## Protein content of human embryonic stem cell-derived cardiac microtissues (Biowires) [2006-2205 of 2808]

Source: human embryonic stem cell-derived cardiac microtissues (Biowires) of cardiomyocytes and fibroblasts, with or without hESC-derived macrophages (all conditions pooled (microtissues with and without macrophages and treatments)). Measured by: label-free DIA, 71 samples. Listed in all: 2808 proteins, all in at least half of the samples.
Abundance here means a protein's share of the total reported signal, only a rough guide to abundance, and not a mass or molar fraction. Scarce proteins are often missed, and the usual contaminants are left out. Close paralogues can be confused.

ABHD12 (Lysophosphatidylserine lipase ABHD12) [Q8N2K0]: 48 ppm; PPP5C (Serine/threonine-protein phosphatase 5) [P53041]: 48 ppm; SMC1A (Structural maintenance of chromosomes protein 1A) [Q14683]: 48 ppm; CSTF3 (Cleavage stimulation factor subunit 3) [Q12996]: 48 ppm; SRRM2 (Serine/arginine repetitive matrix protein 2) [Q9UQ35]: 48 ppm; PIGT (GPI-anchor transamidase component PIGT) [Q969N2]: 48 ppm; EMC2 (ER membrane protein complex subunit 2) [Q15006]: 47 ppm; GRB2 (Growth factor receptor-bound protein 2) [P62993]: 47 ppm; USP47 (Ubiquitin carboxyl-terminal hydrolase 47) [Q96K76]: 47 ppm; GPX4 (Phospholipid hydroperoxide glutathione peroxidase GPX4) [P36969]: 47 ppm; WLS (Protein wntless homolog) [Q5T9L3]: 47 ppm; RBPMS (RNA-binding protein with multiple splicing) [Q93062]: 47 ppm; DDX42 (ATP-dependent RNA helicase DDX42) [Q86XP3]: 47 ppm; FHL1 (Four and a half LIM domains protein 1) [Q13642]: 47 ppm; MRPS30 (Large ribosomal subunit protein mL65) [Q9NP92]: 47 ppm; KDM1A (Lysine-specific histone demethylase 1A) [O60341]: 47 ppm; TIPRL (TIP41-like protein) [O75663]: 47 ppm; MRPL1 (Large ribosomal subunit protein uL1m) [Q9BYD6]: 47 ppm; MPI (Mannose-6-phosphate isomerase) [P34949]: 47 ppm; RAB12 (Ras-related protein Rab-12) [Q6IQ22]: 47 ppm; SRSF9 (Serine/arginine-rich splicing factor 9) [Q13242]: 47 ppm; SNX12 (Sorting nexin-12) [Q9UMY4]: 47 ppm; PTRH2 (Peptidyl-tRNA hydrolase 2, mitochondrial) [Q9Y3E5]: 47 ppm; ATP6V1G1 (V-type proton ATPase subunit G 1) [O75348]: 47 ppm; NUP98 (Nuclear pore complex protein Nup98-Nup96) [P52948]: 47 ppm; CYRIB (CYFIP-related Rac1 interactor B) [Q9NUQ9]: 47 ppm; DHX30 (ATP-dependent RNA helicase DHX30) [Q7L2E3]: 46 ppm; IBA57 (Iron-sulfur cluster assembly factor IBA57, mitochondrial) [Q5T440]: 46 ppm.
PARVA (Alpha-parvin) [Q9NVD7]: 46 ppm; SYNE1 (Nesprin-1) [Q8NF91]: 46 ppm; LRBA (Lipopolysaccharide-responsive and beige-like anchor protein) [P50851]: 46 ppm; EML2 (Echinoderm microtubule-associated protein-like 2) [O95834]: 46 ppm; STRN3 (Striatin-3) [Q13033]: 46 ppm; NME3 (Nucleoside diphosphate kinase 3) [Q13232]: 46 ppm; MCTS1 (Malignant T-cell-amplified sequence 1) [Q9ULC4]: 46 ppm; TOX4 (TOX high mobility group box family member 4) [O94842]: 46 ppm; GAS6 (Growth arrest-specific protein 6) [Q14393]: 46 ppm; COMMD3 (COMM domain-containing protein 3) [Q9UBI1]: 46 ppm; NUP54 (Nucleoporin p54) [Q7Z3B4]: 46 ppm; MSRB2 (Methionine-R-sulfoxide reductase B2, mitochondrial) [Q9Y3D2]: 46 ppm; CCDC47 (PAT complex subunit CCDC47) [Q96A33]: 46 ppm; MCU (Calcium uniporter protein, mitochondrial) [Q8NE86]: 46 ppm; RBM24/RBM38 (RNA-binding protein 24) [Q9BX46]: 46 ppm; AOC3 (Amine oxidase [copper-containing] 3) [Q16853]: 46 ppm; COX7A2L (Cytochrome c oxidase subunit 7A2-like, mitochondrial) [O14548]: 46 ppm; PGM3 (Phosphoacetylglucosamine mutase) [O95394]: 46 ppm; ABCB10 (ATP-binding cassette sub-family B member 10, mitochondrial) [Q9NRK6]: 46 ppm; APP (Amyloid-beta precursor protein) [P05067]: 45 ppm; GSS (Glutathione synthetase) [P48637]: 45 ppm; ECSIT (Evolutionarily conserved signaling intermediate in Toll pathway, mitochondrial) [Q9BQ95]: 45 ppm; SGCD (Delta-sarcoglycan) [Q92629]: 45 ppm; GSPT1 (Eukaryotic peptide chain release factor GTP-binding subunit ERF3A) [P15170]: 45 ppm; VWA5A (von Willebrand factor A domain-containing protein 5A) [O00534]: 45 ppm; MYBBP1A (Myb-binding protein 1A) [Q9BQG0]: 45 ppm; SLC12A4 (Solute carrier family 12 member 4) [Q9UP95]: 45 ppm; KRT7 (Keratin, type II cytoskeletal 7) [P08729]: 45 ppm.
DPY19L1 (Protein C-mannosyl-transferase DPY19L1) [Q2PZI1]: 45 ppm; RANBP2 (E3 SUMO-protein ligase RanBP2) [P49792]: 45 ppm; LGMN (Legumain) [Q99538]: 45 ppm; PDZD11 (PDZ domain-containing protein 11) [Q5EBL8]: 45 ppm; SON (Protein SON) [P18583]: 45 ppm; FUCA2 (Plasma alpha-L-fucosidase) [Q9BTY2]: 45 ppm; BMP5 (Bone morphogenetic protein 5) [P22003]: 45 ppm; EIF3J (Eukaryotic translation initiation factor 3 subunit J) [O75822]: 45 ppm; AUH (Methylglutaconyl-CoA hydratase, mitochondrial) [Q13825]: 45 ppm; EIF3M (Eukaryotic translation initiation factor 3 subunit M) [Q7L2H7]: 45 ppm; PTDSS2 (Phosphatidylserine synthase 2) [Q9BVG9]: 45 ppm; GNPDA1 (Glucosamine-6-phosphate deaminase 1) [P46926]: 45 ppm; COPZ1 (Coatomer subunit zeta-1) [P61923]: 44 ppm; MRPL44 (Large ribosomal subunit protein mL44) [Q9H9J2]: 44 ppm; MRPL23 (Large ribosomal subunit protein uL23m) [Q16540]: 44 ppm; PKN2 (Serine/threonine-protein kinase N2) [Q16513]: 44 ppm; METAP2 (Methionine aminopeptidase 2) [P50579]: 44 ppm; ATRX (Transcriptional regulator ATRX) [P46100]: 44 ppm; PRPSAP1 (Phosphoribosyl pyrophosphate synthase-associated protein 1) [Q14558]: 44 ppm; RTN4IP1 (NAD(P)H oxidoreductase RTN4IP1, mitochondrial) [Q8WWV3]: 44 ppm; ME3 (NADP-dependent malic enzyme, mitochondrial) [Q16798]: 44 ppm; EPHX1 (Epoxide hydrolase 1) [P07099]: 44 ppm; VTA1 (Vacuolar protein sorting-associated protein VTA1 homolog) [Q9NP79]: 44 ppm; WNT11 (Protein Wnt-11) [O96014]: 44 ppm; MRPL48 (Large ribosomal subunit protein mL48) [Q96GC5]: 44 ppm; IPO9 (Importin-9) [Q96P70]: 44 ppm; TIMM50 (Mitochondrial import inner membrane translocase subunit TIM50) [Q3ZCQ8]: 44 ppm; GATB (Glutamyl-tRNA(Gln) amidotransferase subunit B, mitochondrial) [O75879]: 44 ppm.
PPFIBP2 (Liprin-beta-2) [Q8ND30]: 44 ppm; UBAP2L (Ubiquitin-associated protein 2-like) [Q14157]: 44 ppm; PI4KA (Phosphatidylinositol 4-kinase alpha) [P42356]: 44 ppm; FDFT1 (Squalene synthase) [P37268]: 44 ppm; EMD (Emerin) [P50402]: 44 ppm; NSUN4 (5-cytosine rRNA methyltransferase NSUN4) [Q96CB9]: 44 ppm; PML (Protein PML) [P29590]: 44 ppm; TCERG1 (Transcription elongation regulator 1) [O14776]: 43 ppm; DNAJB1 (DnaJ homolog subfamily B member 1) [P25685]: 43 ppm; EIF4B (Eukaryotic translation initiation factor 4B) [P23588]: 43 ppm; EIF3G (Eukaryotic translation initiation factor 3 subunit G) [O75821]: 43 ppm; APPL1 (DCC-interacting protein 13-alpha) [Q9UKG1]: 43 ppm; PPIL3 (Peptidyl-prolyl cis-trans isomerase-like 3) [Q9H2H8]: 43 ppm; C1R (Complement C1r subcomponent) [P00736]: 43 ppm; YARS2 (Tyrosine--tRNA ligase, mitochondrial) [Q9Y2Z4]: 43 ppm; CIAO1 (Probable cytosolic iron-sulfur protein assembly protein CIAO1) [O76071]: 43 ppm; ARL2 (ADP-ribosylation factor-like protein 2) [P36404]: 43 ppm; LNPEP (Leucyl-cystinyl aminopeptidase) [Q9UIQ6]: 42 ppm; STBD1 (Starch-binding domain-containing protein 1) [O95210]: 42 ppm; TAGLN (Transgelin) [Q01995]: 42 ppm; S100A13 (Protein S100-A13) [Q99584]: 42 ppm; MRPL14 (Large ribosomal subunit protein uL14m) [Q6P1L8]: 42 ppm; ADA (Adenosine deaminase) [P00813]: 42 ppm; CPD (Carboxypeptidase D) [O75976]: 42 ppm; EARS2 (Nondiscriminating glutamyl-tRNA synthetase EARS2, mitochondrial) [Q5JPH6]: 42 ppm; NXN (Nucleoredoxin) [Q6DKJ4]: 42 ppm; DUSP23 (Dual specificity protein phosphatase 23) [Q9BVJ7]: 42 ppm; WDR18 (WD repeat-containing protein 18) [Q9BV38]: 42 ppm.
G3BP2 (Ras GTPase-activating protein-binding protein 2) [Q9UN86]: 42 ppm; UROD (Uroporphyrinogen decarboxylase) [P06132]: 42 ppm; PPP4C (Serine/threonine-protein phosphatase 4 catalytic subunit) [P60510]: 42 ppm; CUL2 (Cullin-2) [Q13617]: 42 ppm; SEH1L (Nucleoporin SEH1) [Q96EE3]: 42 ppm; MARCHF5 (E3 ubiquitin-protein ligase MARCHF5) [Q9NX47]: 42 ppm; MAIP1 (m-AAA protease-interacting protein 1, mitochondrial) [Q8WWC4]: 42 ppm; SEPTIN5 (Septin-5) [Q99719]: 42 ppm; SNX2 (Sorting nexin-2) [O60749]: 42 ppm; HAX1 (HCLS1-associated protein X-1) [O00165]: 42 ppm; KLHL31 (Kelch-like protein 31) [Q9H511]: 42 ppm; CHST15 (Carbohydrate sulfotransferase 15) [Q7LFX5]: 41 ppm; MRPL57 (Large ribosomal subunit protein mL63) [Q9BQC6]: 41 ppm; CCDC22 (Coiled-coil domain-containing protein 22) [O60826]: 41 ppm; PDK2 ([Pyruvate dehydrogenase (acetyl-transferring)] kinase isozyme 2, mitochondrial) [Q15119]: 41 ppm; CPEB3 (Cytoplasmic polyadenylation element-binding protein 3) [Q8NE35]: 41 ppm; NDUFC2 (NADH dehydrogenase [ubiquinone] 1 subunit C2) [O95298]: 41 ppm; PLOD2 (Procollagen-lysine,2-oxoglutarate 5-dioxygenase 2) [O00469]: 41 ppm; ERGIC2 (Endoplasmic reticulum-Golgi intermediate compartment protein 2) [Q96RQ1]: 41 ppm; MASP1 (Mannan-binding lectin serine protease 1) [P48740]: 41 ppm; STAU1 (Double-stranded RNA-binding protein Staufen homolog 1) [O95793]: 41 ppm; SUMF2 (Inactive C-alpha-formylglycine-generating enzyme 2) [Q8NBJ7]: 41 ppm; UQCC1 (Ubiquinol-cytochrome c reductase complex assembly factor 1) [Q9NVA1]: 41 ppm; STXBP3 (Syntaxin-binding protein 3) [O00186]: 41 ppm; SPOCK1 (Testican-1) [Q08629]: 41 ppm; FNTB (Protein farnesyltransferase subunit beta) [P49356]: 41 ppm; MYZAP (Myocardial zonula adherens protein) [P0CAP1]: 41 ppm; MRPL35 (Large ribosomal subunit protein bL35m) [Q9NZE8]: 41 ppm.
UBE2V1 (Ubiquitin-conjugating enzyme E2 variant 1) [Q13404]: 41 ppm; PACSIN2 (Protein kinase C and casein kinase substrate in neurons protein 2) [Q9UNF0]: 41 ppm; ABCE1 (ATP-binding cassette sub-family E member 1) [P61221]: 41 ppm; YAP1 (Transcriptional coactivator YAP1) [P46937]: 40 ppm; PAIP1 (Polyadenylate-binding protein-interacting protein 1) [Q9H074]: 40 ppm; XPO7 (Exportin-7) [Q9UIA9]: 40 ppm; SRR (Serine racemase) [Q9GZT4]: 40 ppm; ADK (Adenosine kinase) [P55263]: 40 ppm; PARP4 (Protein mono-ADP-ribosyltransferase PARP4) [Q9UKK3]: 40 ppm; IRF2BPL (Probable E3 ubiquitin-protein ligase IRF2BPL) [Q9H1B7]: 40 ppm; ARPC1B (Actin-related protein 2/3 complex subunit 1B) [O15143]: 40 ppm; FASTKD2 (FAST kinase domain-containing protein 2, mitochondrial) [Q9NYY8]: 40 ppm; RBM3 (RNA-binding protein 3) [P98179]: 40 ppm; CHMP4B (Charged multivesicular body protein 4b) [Q9H444]: 40 ppm; MYOM2 (Myomesin-2) [P54296]: 40 ppm; ARAP1 (Arf-GAP with Rho-GAP domain, ANK repeat and PH domain-containing protein 1) [Q96P48]: 40 ppm; HINT3 (Adenosine 5'-monophosphoramidase HINT3) [Q9NQE9]: 40 ppm; MGLL (Monoglyceride lipase) [Q99685]: 40 ppm; SF3A1 (Splicing factor 3A subunit 1) [Q15459]: 40 ppm; HEATR3 (HEAT repeat-containing protein 3) [Q7Z4Q2]: 40 ppm; AGO2 (Protein argonaute-2) [Q9UKV8]: 40 ppm; UBR3 (E3 ubiquitin-protein ligase UBR3) [Q6ZT12]: 40 ppm; RDH11 (Retinol dehydrogenase 11) [Q8TC12]: 40 ppm; RBBP4 (Histone-binding protein RBBP4) [Q09028]: 40 ppm; RAP1GDS1 (Rap1 GTPase-GDP dissociation stimulator 1) [P52306]: 40 ppm; DFFA (DNA fragmentation factor subunit alpha) [O00273]: 39 ppm; ARMC10 (Armadillo repeat-containing protein 10) [Q8N2F6]: 39 ppm; PELP1 (Proline-, glutamic acid- and leucine-rich protein 1) [Q8IZL8]: 39 ppm.
TM9SF2 (Transmembrane 9 superfamily member 2) [Q99805]: 39 ppm; ILKAP (Integrin-linked kinase-associated serine/threonine phosphatase 2C) [Q9H0C8]: 39 ppm; FAM136A (Protein FAM136A) [Q96C01]: 39 ppm; NPM3 (Nucleoplasmin-3) [O75607]: 39 ppm; PGP (Glycerol-3-phosphate phosphatase) [A6NDG6]: 39 ppm; EIF2B2 (Translation initiation factor eIF2B subunit beta) [P49770]: 39 ppm; GATD1 (Glutamine amidotransferase-like class 1 domain-containing protein 1) [Q8NB37]: 39 ppm; SMARCE1 (SWI/SNF-related matrix-associated actin-dependent regulator of chromatin subfamily E member 1) [Q969G3]: 39 ppm; SIRT5 (NAD-dependent protein deacylase sirtuin-5, mitochondrial) [Q9NXA8]: 39 ppm; TYMP (Thymidine phosphorylase) [P19971]: 39 ppm; SNAP91 (Clathrin coat assembly protein AP180) [O60641]: 39 ppm; RPL35 (Large ribosomal subunit protein uL29) [P42766]: 39 ppm; MTOR (Serine/threonine-protein kinase mTOR) [P42345]: 39 ppm; HACD1 (Very-long-chain (3R)-3-hydroxyacyl-CoA dehydratase 1) [B0YJ81]: 39 ppm; RAB10 (Ras-related protein Rab-10) [P61026]: 39 ppm; UACA (Uveal autoantigen with coiled-coil domains and ankyrin repeats) [Q9BZF9]: 38 ppm; VAC14 (Protein VAC14 homolog) [Q08AM6]: 38 ppm; CLPX (ATP-dependent clpX-like chaperone, mitochondrial) [O76031]: 38 ppm; STX16 (Syntaxin-16) [O14662]: 38 ppm; BCAS2 (Pre-mRNA-splicing factor SPF27) [O75934]: 38 ppm; CIAPIN1 (Anamorsin) [Q6FI81]: 38 ppm; NUCB2 (Nucleobindin-2) [P80303]: 38 ppm; SUN1 (SUN domain-containing protein 1) [O94901]: 38 ppm; SLC25A10 (Mitochondrial dicarboxylate carrier) [Q9UBX3]: 38 ppm; TTLL12 (Tubulin--tyrosine ligase-like protein 12) [Q14166]: 38 ppm; CIAO2A (Cytosolic iron-sulfur assembly component 2A) [Q9H5X1]: 38 ppm; NIF3L1 (NIF3-like protein 1) [Q9GZT8]: 38 ppm; ACOX3 (Peroxisomal acyl-coenzyme A oxidase 3) [O15254]: 38 ppm.
SAE1 (SUMO-activating enzyme subunit 1) [Q9UBE0]: 38 ppm; INF2 (Inverted formin-2) [Q27J81]: 38 ppm; CCS (Copper chaperone for superoxide dismutase) [O14618]: 38 ppm; ABHD14B (Putative protein-lysine deacylase ABHD14B) [Q96IU4]: 38 ppm.